Caenorhabditis elegans unc-93 Putative potassium channel regulatory protein unc-93

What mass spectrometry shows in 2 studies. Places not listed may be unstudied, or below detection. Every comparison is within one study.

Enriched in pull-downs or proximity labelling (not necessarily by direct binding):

SUTU-7::TurboID pull-down vs rab-3 promoter TurboID control pull-down [streptavidin pull-downs from whole-worm lysates of Caenorhabditis elegans]: quantified only in SUTU-7 TurboID (n=3)
SUTU-7::TurboID pull-down vs SEC-61.B TurboID control [streptavidin pull-downs of biotinylated proteins from whole L4/young adult Caenorhabditis elegans MP3 strain]: 2.1× (n=3)
SUTU-7::TurboID pull-down in maco-1 mutant vs SEC-61.B TurboID control [streptavidin pull-downs of biotinylated proteins from whole L4/young adult Caenorhabditis elegans MP3 strain]: 3.9× (n=3)